# Burkholderia cenocepacia K56-2 whole-cell proteome: pglL deletion versus wild type

PglL is the O-oligosaccharyltransferase that transfers a trisaccharide glycan onto exported proteins in Burkholderia cenocepacia, so deleting it abolishes O-linked protein glycosylation. Whole cells of the deletion strain and of wild-type K56-2 were grown overnight in LB and compared by label-free proteomics. Loss of this glycosylation is known to impair motility, biofilm formation and fitness.

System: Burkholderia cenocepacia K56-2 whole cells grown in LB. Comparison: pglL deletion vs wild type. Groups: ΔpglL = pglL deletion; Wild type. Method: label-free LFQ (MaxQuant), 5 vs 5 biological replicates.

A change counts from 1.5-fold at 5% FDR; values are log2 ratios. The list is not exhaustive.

Of 2565 proteins compared, 56 were higher and 172 lower in “ΔpglL” than in “Wild type”.

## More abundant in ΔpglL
- BCAM0508 (Periplasmic binding protein)  +2.2, 5/5 agree, q=8e-05
- hisJ (Periplasmic histidine-binding protein)  +2.1, 5/5 agree, q=0.004
- pvdA (L-ornithine 5-monooxygenase)  +1.9, 5/5 agree, q=8e-05
- orbJ (Ornibactin biosynthesis non-ribosomal peptide synthase)  +1.7, 5/5 agree, q=0.0002
- BCAL1453 (Fusaric acid resistance transport protein)  +1.5, 5/5 agree, q=0.0008
- xenB (Xenobiotic reductase)  +1.5, 5/5 agree, q=0.0005
- BCAL1083 (Exported alkaline phosphatase)  +1.4, 5/5 agree, q=9e-07
- BCAM2718 (Lipoprotein)  +1.4, 5/5 agree, q=0.0008
- pstB (Phosphate ABC transporter ATP-binding protein)  +1.3, 5/5 agree, q=9e-07
- pstS (Phosphate-binding protein PstS)  +1.3, 5/5 agree, q=6e-07
- BCAM2427 (DUF2827 domain-containing protein)  +1.3, 5/5 agree, q=6e-06
- BCAL2352 (Carbonic anhydrase)  +1.2, 5/5 agree, q=6e-06
- BCAM1453 (LysR family regulatory protein)  +1.2, 5/5 agree, q=4e-06
- BCAS0724 (peptide-methionine (R)-S-oxide reductase)  +1.2, 5/5 agree, q=0.002
- orbI (Ornibactin biosynthesis non-ribosomal peptide synthase)  +1.1, 5/5 agree, q=0.0001
- BCAL0403 (peptidoglycan lytic exotransglycosylase)  +1.0, 5/5 agree, q=9e-06
- BCAM1745 (Magnesium-transporting ATPase, P-type 1)  +1.0, 5/5 agree, q=0.0003
- BCAM2073 (Exported protein)  +1.0, 5/5 agree, q=0.005
- BCAL2777 (N-acetylmuramoyl-L-alanine amidase AmiC)  +1.0, 5/5 agree, q=0.001
- BCAL0946 (LysR family regulatory protein)  +0.9, 5/5 agree, q=0.0008
- orbK (Ornibactin biosynthesis protein)  +0.9, 5/5 agree, q=0.001
- BCAL1274 (Phosphate-specific transport system accessory protein PhoU)  +0.9, 5/5 agree, q=7e-06
- BCAM1245 (phosphoenolpyruvate mutase)  +0.9, 5/5 agree, q=0.0001
- murA (UDP-N-acetylglucosamine 1-carboxyvinyltransferase)  +0.9, 5/5 agree, q=0.003
- phoB (Phosphate regulon transcriptional regulatory protein PhoB)  +0.9, 5/5 agree, q=0.0009
- BCAM0016 (D-malate dehydrogenase (decarboxylating))  +0.9, 5/5 agree, q=2e-06
- BCAM2739 (MoaA/NifB/PqqE family protein)  +0.8, 5/5 agree, q=0.0002
- trhO (tRNA uridine(34) hydroxylase)  +0.8, 5/5 agree, q=0.001
- BCAL1830 (2-nitropropane dioxygenase)  +0.8, 5/5 agree, q=0.009
- cysH (Adenosine 5'-phosphosulfate reductase)  +0.8, 5/5 agree, q=0.008
- BCAL1796 (Saccharopine dehydrogenase)  +0.8, 5/5 agree, q=0.002
- BCAM0280 (Phospholipid-binding protein)  +0.7, 5/5 agree, q=0.02
- erpA (Putative iron-sulfur cluster insertion protein ErpA)  +0.7, 5/5 agree, q=0.005
- BCAL0137 (DUF2844 domain-containing protein)  +0.7, 5/5 agree, q=0.002
- cysN (sulfate adenylyltransferase)  +0.7, 5/5 agree, q=0.0009
- BCAM2417 (Aminomethyltransferase)  +0.7, 5/5 agree, q=0.003
- BceJ2315_26980 (UPF0434 protein BceJ2315_26980)  +0.7, 4/5 agree, q=0.04
- BCAL1548 (Sugar ABC transport system, lipoprotein)  +0.7, 5/5 agree, q=0.001
- BceJ2315_22780 (UPF0246 protein BceJ2315_22780)  +0.7, 5/5 agree, q=0.004
- BCAL3005 (DNA-directed DNA polymerase)  +0.7, 5/5 agree, q=0.02
- BCAL1040 (Glycosyl transferases group 1 protein)  +0.7, 5/5 agree, q=0.005
- BCAL1636 (phospholipase D)  +0.7, 5/5 agree, q=0.002
- paaD (Phenylacetic acid degradation protein PaaD)  +0.7, 5/5 agree, q=0.04
- rdgC (Recombination-associated protein RdgC)  +0.7, 4/4 agree, q=0.03
- BCAL1470 (Thioesterase)  +0.7, 5/5 agree, q=0.002
- BCAM0502 (2-oxoadipate dioxygenase/decarboxylase)  +0.7, 5/5 agree, q=0.003
- BCAS0704 (Short-chain dehydrogenase/oxidoreductase)  +0.7, 4/5 agree, q=0.03
- BCAL1024 (ParD-like antitoxin of type II ParDE toxin-antitoxin system)  +0.6, 5/5 agree, q=0.003
- BCAS0636 (Uncharacterized protein)  +0.6, 5/5 agree, q=0.005
- ppk (Polyphosphate kinase)  +0.6, 5/5 agree, q=0.002
- rep (ATP-dependent DNA helicase Rep)  +0.6, 5/5 agree, q=0.004
- orbG (Dioxygenase)  +0.6, 5/5 agree, q=0.005
- nadA (Quinolinate synthase)  +0.6, 5/5 agree, q=0.002
- lipA (Lipoyl synthase)  +0.6, 5/5 agree, q=0.002
- BCAL2684 (Oxidoreductase)  +0.6, 5/5 agree, q=0.009

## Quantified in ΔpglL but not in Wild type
- BCAM1802 (Regulatory protein)  4/5 replicates

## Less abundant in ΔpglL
- fliC (Flagellin)  -3.6, 5/5 agree, q=2e-07
- cblA (Giant cable pilus)  -3.5, 4/4 agree, q=1e-06
- BCAL0762 (Methyl-accepting chemotaxis protein)  -3.3, 4/4 agree, q=1e-05
- adh (2,3-butanediol dehydrogenase)  -3.0, 4/4 agree, q=0.0009
- aidA (Nematocidal protein AidA)  -2.9, 5/5 agree, q=5e-06
- BCAM1804 (Methyl-accepting chemotaxis protein)  -2.8, 5/5 agree, q=5e-07
- BCAS0292 (Inclusion body protein)  -2.5, 5/5 agree, q=1e-05
- huvA (Heme receptor protein)  -2.5, 4/4 agree, q=0.0009
- BCAM2547a (Glyoxalase/bleomycin resistance protein/dioxygenase superfamily protein)  -2.2, 5/5 agree, q=6e-07
- BCAL3473 (Outer membrane porin)  -2.1, 5/5 agree, q=2e-05
- cheA (Chemotaxis protein CheA)  -2.1, 5/5 agree, q=6e-07
- aer (Aerotaxis receptor)  -2.0, 5/5 agree, q=0.0001
- BCAM2308 (Leucyl aminopeptidase)  -2.0, 5/5 agree, q=2e-05
- tar (Methyl-accepting chemotaxis protein)  -1.8, 5/5 agree, q=5e-07
- ald (Alanine dehydrogenase)  -1.7, 5/5 agree, q=0.0001
- BCAS0733 (dihydrouracil dehydrogenase (NAD(+)))  -1.5, 2/2 agree, q=0.002
- zmpB (Zinc metalloprotease ZmpB)  -1.5, 5/5 agree, q=7e-06
- BCAL0110 (Aminotransferase)  -1.5, 4/4 agree, q=6e-05
- BCAM1443 (Exported protein)  -1.5, 5/5 agree, q=0.0001
- cheW (Chemotaxis protein CheW)  -1.5, 5/5 agree, q=6e-07
- cheB (Protein-glutamate methylesterase/protein-glutamine glutaminase)  -1.5, 5/5 agree, q=6e-07
- fliL (Flagellar protein FliL)  -1.4, 5/5 agree, q=0.0001
- petB (Cytochrome b)  -1.4, 5/5 agree, q=0.005
- BCAM1407 (DJ-1/PfpI family protein)  -1.4, 5/5 agree, q=0.0005
- BCAL0282 (sn-glycerol-3-phosphate-binding periplasmic protein UgpB)  -1.3, 5/5 agree, q=2e-06
- BCAL1659 (Ribose transport system, permease protein)  -1.3, 5/5 agree, q=0.004
- BCAL2027 (Dodecin domain-containing protein)  -1.2, 5/5 agree, q=0.003
- BCAL0016 (Branched-chain amino acid ABC transporter ATP-binding protein)  -1.2, 4/4 agree, q=0.0008
- BCAM2207 (Uncharacterized protein)  -1.2, 3/3 agree, q=0.004
- BCAM0952 (ABC transporter ATP-binding protein)  -1.2, 5/5 agree, q=0.0005
- BCAS0735 (Metallo peptidase, family M20 unassigned)  -1.2, 5/5 agree, q=0.001
- BCAM0190 (Aminotransferase-class III)  -1.2, 5/5 agree, q=1e-05
- BCAM1014 (3-demethylubiquinone-9 3-methyltransferase)  -1.2, 5/5 agree, q=0.002
- sbp (Sulfate-binding protein)  -1.1, 5/5 agree, q=0.0004
- dhT (D-hydantoinase/dihydropyrimidinase)  -1.1, 4/4 agree, q=0.02
- BCAM0504 (CsbD-like protein)  -1.1, 5/5 agree, q=0.001
- BCAM0953 (Extracellular solute-binding protein)  -1.1, 5/5 agree, q=0.0003
- BCAM1744 (Serine peptidase, family S9)  -1.1, 4/4 agree, q=7e-05
- BCAM1398 (Porin)  -1.1, 5/5 agree, q=0.0005
- puuB (Gamma-glutamylputrescine oxidoreductase)  -1.1, 5/5 agree, q=0.0006
- BCAL0584 (Outer membrane porin protein)  -1.1, 5/5 agree, q=6e-07
- BCAM1743 (Periplasmic solute-binding protein)  -1.1, 5/5 agree, q=0.0005
- amiE (Aliphatic amidase (Acylamide amidohydrolase))  -1.1, 5/5 agree, q=0.03
- BCAS0678 (Uncharacterized protein)  -1.1, 4/4 agree, q=0.0005
- BCAL0151 (Extracellular ligand binding protein)  -1.1, 5/5 agree, q=3e-05
- BCAM0299 (Zinc-binding alcoholdehydrogenase)  -1.1, 5/5 agree, q=3e-05
- BCAM2285 (Fumarylacetoacetate (FAA) hydrolase family protein)  -1.0, 5/5 agree, q=0.005
- BCAM0186 (Lectin)  -1.0, 5/5 agree, q=0.001
- BCAM0684 (Oxidoreductase)  -1.0, 5/5 agree, q=0.0005
- BCAM2209 (DUF1488 domain-containing protein)  -1.0, 5/5 agree, q=0.0007
- BCAL2401 (Exported protein)  -1.0, 5/5 agree, q=0.0002
- BCAL1849 (Exported protein)  -1.0, 5/5 agree, q=0.0002
- BCAL2615 (Exported outer membrane porin protein)  -1.0, 5/5 agree, q=0.0008
- BCAM0623 (Two-component regulatory system, response regulator protein)  -1.0, 4/4 agree, q=0.009
- BCAM0716 (Exported protein)  -1.0, 4/4 agree, q=0.004
- BCAM1156 (Isochorismatase)  -1.0, 5/5 agree, q=0.003
- BCAM1500 (Universal stress protein)  -1.0, 5/5 agree, q=0.0002
- BCAM2478 (Serine-carboxyl peptidase)  -1.0, 5/5 agree, q=9e-05
- BCAL3008 (Outer membrane porin protein)  -0.9, 5/5 agree, q=5e-05
- BCAM2477 (Serine peptidase, family S10)  -0.9, 5/5 agree, q=0.0004
- BCAL2828 (Exported protein)  -0.9, 5/5 agree, q=0.0002
- BCAL2703 (DUF2278 family protein)  -0.9, 5/5 agree, q=0.002
- BCAM2284 (L-fuconate dehydratase)  -0.9, 3/3 agree, q=0.005
- BCAM2690 (Medium/long-chain acyl-CoA thioesterase YigI)  -0.9, 5/5 agree, q=0.004
- acoC (Dihydrolipoyllysine-residue acetyltransferase component of acetoin cleaving system)  -0.9, 5/5 agree, q=0.009
- petA (Ubiquinol-cytochrome c reductase iron-sulfur subunit)  -0.9, 5/5 agree, q=0.0008
- BCAL2939 (Monoacylglycerol lipase)  -0.9, 3/3 agree, q=0.04
- BCAS0256 (Porin protein)  -0.9, 5/5 agree, q=0.0001
- BceJ2315_40370 (Putative hydro-lyase BceJ2315_40370)  -0.9, 5/5 agree, q=0.03
- BCAL0789 (DUF4440 domain-containing protein)  -0.9, 5/5 agree, q=0.0009
- BCAM0505 (Membrane-attached protein)  -0.9, 5/5 agree, q=0.02
- fliN (Flagellar motor switch protein FliN)  -0.9, 5/5 agree, q=0.002
- BCAM0184 (Lectin)  -0.9, 5/5 agree, q=0.002
- BCAL3178 (LysR family regulatory protein)  -0.9, 5/5 agree, q=0.0001
- BCAL1648 (Stress-related protein)  -0.9, 5/5 agree, q=0.0002
- BCAM1818 (Uncharacterized protein)  -0.9, 3/3 agree, q=0.01
- BCAL0020 (Branched-chain amino acid ABC transporter periplasmic substrate binding protein)  -0.9, 5/5 agree, q=6e-07
- maiA (Maleate isomerase)  -0.8, 2/2 agree, q=0.02
- BCAL3489 (Histidine-specific methyltransferase SAM-dependent domain-containing protein)  -0.8, 4/4 agree, q=0.005
- acoB (Acetoin:2,6-dichlorophenolindophenol oxidoreductase beta subunit)  -0.8, 5/5 agree, q=0.005
- BCAL2072 (Membrane protein)  -0.8, 5/5 agree, q=0.0001
- BCAM0871 (Transcriptional regulator)  -0.8, 3/3 agree, q=0.003
- fliM (Flagellar motor switch protein FliM)  -0.8, 3/3 agree, q=0.02
- BCAL1868 (DUF465 domain-containing protein)  -0.8, 5/5 agree, q=0.008
- ggt2 (Glutathione hydrolase proenzyme)  -0.8, 5/5 agree, q=1e-05
- BCAM2213 (Activator of Hsp90 ATPase homologue 1/2-like C-terminal domain-containing protein)  -0.8, 5/5 agree, q=0.01
- BCAM1146 (6-hydroxynicotinate 3-monooxygenase)  -0.8, 3/3 agree, q=0.002
- BCAM1294 (Glutathione transport system permease protein GsiC)  -0.8, 5/5 agree, q=0.02
- BCAM0843 (Lipoprotein)  -0.8, 5/5 agree, q=0.001
- petC (Cytochrome c1)  -0.8, 5/5 agree, q=0.0005
- BCAM2286 (Short chain dehydrogenase)  -0.8, 3/3 agree, q=0.03
- BCAL1664 (UPF0229 protein BCAL1664)  -0.8, 5/5 agree, q=0.001
- BCAM0590 (Glutathione S-transferase)  -0.8, 5/5 agree, q=0.0003
- BCAM2280 (Solute-binding component of ABC transporter)  -0.8, 5/5 agree, q=0.001
- BCAM1514 (Outer membrane protein)  -0.8, 5/5 agree, q=0.0002
- BCAM2514 (2,5-dioxovalerate dehydrogenase)  -0.8, 5/5 agree, q=0.004
- acoA (Acetoin:2,6-dichlorophenolindophenol oxidoreductase alpha subunit)  -0.8, 5/5 agree, q=0.02
- BCAL1722 (Exported chitinase)  -0.7, 5/5 agree, q=0.007
- BCAL3018 (Uncharacterized protein)  -0.7, 2/2 agree, q=0.02
- BCAM0844 (DUF883 domain-containing protein)  -0.7, 5/5 agree, q=0.004
- BCAL0017 (Branched-chain amino acid ABC transporter periplasmic protein)  -0.7, 5/5 agree, q=0.002
- fliA (RNA polymerase sigma factor FliA)  -0.7, 5/5 agree, q=0.01
- BCAL0122 (Histone-like nucleoid-structuring (H-NS) protein)  -0.7, 5/5 agree, q=0.0001
- BCAL0266 (Cytochrome c4)  -0.7, 5/5 agree, q=0.0008
- BCAL1657 (Ribose transport system, substrate-binding protein)  -0.7, 5/5 agree, q=8e-05
- BCAM1547 (Glyoxalase/bleomycin resistance protein/dioxygenase superfamily protein)  -0.7, 5/5 agree, q=0.0005
- BCAM0191 (Non-ribosomal peptide synthetase)  -0.7, 5/5 agree, q=0.0002
- cheY (Chemotaxis protein CheY)  -0.7, 5/5 agree, q=0.0009
- BCAM1926 (CBS domain-containing protein)  -0.7, 5/5 agree, q=0.0005
- BCAM2095 (DNA-binding protein)  -0.7, 5/5 agree, q=0.002
- BCAL0436 (Glyoxalase/bleomycin resistance protein/dioxygenase superfamily protein)  -0.7, 5/5 agree, q=0.001
- BCAM1538 (Dehydrogenase, monooxygenase subunit)  -0.7, 5/5 agree, q=0.002
- rbsK (Ribokinase)  -0.7, 5/5 agree, q=0.0005
- hupB (Histone-like DNA-binding phage protein)  -0.7, 5/5 agree, q=0.0005
- BCAL0676 (Short chain dehydrogenase)  -0.7, 5/5 agree, q=0.0002
- BCAL0812 (Ribosome hibernation promoting factor)  -0.7, 5/5 agree, q=0.003
- BCAM2159 (Exported protein)  -0.7, 5/5 agree, q=0.02
- BCAL1466 (Major Facilitator Superfamily protein)  -0.7, 5/5 agree, q=0.01
- BCAL1833 (Exported protein)  -0.7, 5/5 agree, q=0.002
- BCAS0126 (MarR family regulatory protein/acetyltransferase)  -0.7, 5/5 agree, q=0.003
- BCAM2683 (P-type Cu(2+) transporter)  -0.7, 5/5 agree, q=0.001
- bkdA1 (2-oxoisovalerate dehydrogenase subunit alpha)  -0.7, 5/5 agree, q=0.005
- BCAM1411 (Short-chain dehydrogenase)  -0.7, 5/5 agree, q=0.002
- pntB (NAD(P) transhydrogenase subunit beta)  -0.7, 5/5 agree, q=0.01
- BCAM1737 (Exported glycoprotein)  -0.6, 5/5 agree, q=6e-05
- BCAM0491 (TonB-dependent receptor)  -0.6, 5/5 agree, q=0.001
- BCAL1530 (Flp pilus type assembly protein)  -0.6, 5/5 agree, q=0.0001
- adhA (alcohol dehydrogenase)  -0.6, 5/5 agree, q=0.0007
- BCAL0080 (Cytochrome)  -0.6, 5/5 agree, q=0.0002
- BCAL0334 (Periplasmic solute-binding protein)  -0.6, 5/5 agree, q=0.0005
- pdxY (Pyridoxal kinase PdxY)  -0.6, 5/5 agree, q=0.001
- BCAL1665 (SpoVR like protein)  -0.6, 5/5 agree, q=0.005
- lpdV (Dihydrolipoyl dehydrogenase)  -0.6, 5/5 agree, q=0.0006
- BCAS0773 (Exported protein)  -0.6, 5/5 agree, q=0.003
- BCAL1658 (Ribose ABC transporter ATP-binding protein)  -0.6, 5/5 agree, q=0.0002
- BCAL1301 (Membrane protein)  -0.6, 5/5 agree, q=0.004
- BCAL1917 (Exported protein)  -0.6, 5/5 agree, q=0.002
- BCAL1235 (3-hydroxyacyl-CoA dehydrogenase)  -0.6, 5/5 agree, q=6e-05
- BCAL0939 (CENP-V/GFA domain-containing protein)  -0.6, 5/5 agree, q=0.02
- BCAM2251 (Amino acid solute binding component of ABC transporter)  -0.6, 5/5 agree, q=0.0003
- ndh (NADH dehydrogenase)  -0.6, 5/5 agree, q=8e-05
- czcC (Cobalt-zinc-cadmium resistance protein)  -0.6, 5/5 agree, q=0.0009
- BCAL0360 (DUF1508 domain-containing protein)  -0.6, 5/5 agree, q=0.003
- BCAM2668 (Metallo-beta-lactamase superfamily protein)  -0.6, 5/5 agree, q=0.008
- BCAM2556 (Purine nucleoside permease)  -0.6, 5/5 agree, q=0.0007
- BCAL1536 (Sigma-54 related transcriptional regulatory protein)  -0.6, 5/5 agree, q=0.005
- BCAL3297 (Ferritin DPS-family DNA binding protein)  -0.6, 5/5 agree, q=2e-05
- amrA (Multidrug efflux system AmrA protein)  -0.6, 5/5 agree, q=0.0005
- BCAL0288 (Transposase IS200-like domain-containing protein)  -0.6, 5/5 agree, q=0.0002
- amrB (Efflux pump membrane transporter)  -0.6, 5/5 agree, q=0.005
- BCAL0285 (ABC transporter ATP-binding protein)  -0.6, 5/5 agree, q=0.0004
- BCAM1481 (UDP-glucose 4-epimerase)  -0.6, 5/5 agree, q=0.0008
- BCAL1033 (Exported protein)  -0.6, 5/5 agree, q=0.002

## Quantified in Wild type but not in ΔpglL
- BCAL0179 (Uncharacterized protein)  5/5 replicates
- BCAL0181 (HIT domain-containing protein)  5/5 replicates
- flgL (Flagellar hook-associated protein 3 (HAP3))  5/5 replicates
- fliF (Flagellar M-ring protein)  5/5 replicates
- BCAM1413a (Inclusion body protein)  5/5 replicates
- EPZ90837.1  5/5 replicates
- BCAL1086 (Lipoprotein)  5/5 replicates
- araG (L-arabinose ABC transporter ATP-binding protein)  4/5 replicates
- BCAL0057 (Small-conductance mechanosensitive channel)  4/5 replicates
- BCAL1216 (NAD(P)-binding domain-containing protein)  4/5 replicates
- BCAM1572 (Methyl-accepting chemotaxis protein)  5/5 replicates
- BCAL2636 (Fimbriae chaperone)  4/5 replicates
- BCAS0734 (Pyridine nucleotide-disulphide oxidoreductase family protein)  4/5 replicates
- fliO (Flagellar protein)  4/5 replicates
- BCAL1527 (Flp type pilus assembly protein)  5/5 replicates
- BCAL1791 (YbaK/aminoacyl-tRNA synthetase-associated domain-containing protein)  4/5 replicates
- BCAL2974 (Membrane protein)  5/5 replicates
- cheD (Probable chemoreceptor glutamine deamidase CheD)  4/5 replicates
- BCAM1883 (Hypothetical phage protein)  4/5 replicates

Flagellar and chemotaxis proteins fall sharply, including flagellin, CheA, CheW, FliL and several chemoreceptors; FliF and FlgL were not detected in the mutant. So do the virulence-associated proteins AidA and the heme receptor HuvA. Rising proteins include ornibactin siderophore biosynthesis enzymes (PvdA, OrbI, OrbJ, OrbK) and the phosphate-starvation regulon (PhoB, PstS, PstB, PhoU). The glycoprotein BCAL1086 was not detected in the mutant, consistent with reduced stability of this protein without its glycan.